== Zymomonas mobilis ZMO0350, ParB-like nuclease ==

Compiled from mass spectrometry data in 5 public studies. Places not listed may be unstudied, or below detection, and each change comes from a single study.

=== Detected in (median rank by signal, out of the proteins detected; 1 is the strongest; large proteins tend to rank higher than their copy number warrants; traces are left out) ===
cultured cells  no. 890 of 1600 (5 studies, 700 to 1000)

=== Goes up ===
cellobiose-adapted growth vs glucose growth, in cell pellets of Zymomonas mobilis ZM4 expressing Caulobacter crescentus glycosyl hydrolase GH3: 3.4× (n=3)
cellobiose-adapted growth vs glucose growth, in extracellular fraction (culture supernatant) of Zymomonas mobilis ZM4 expressing Caulobacter crescentus glycosyl hydrolase GH3: 4.8× (n=3)
minimal vs rich medium, anaerobic, growth phase, in Zymomonas mobilis ZM4 cells grown in minimal medium with glucose vs Zymomonas mobilis ZM4 cells grown in rich medium with glucose: 1.7× (n=3)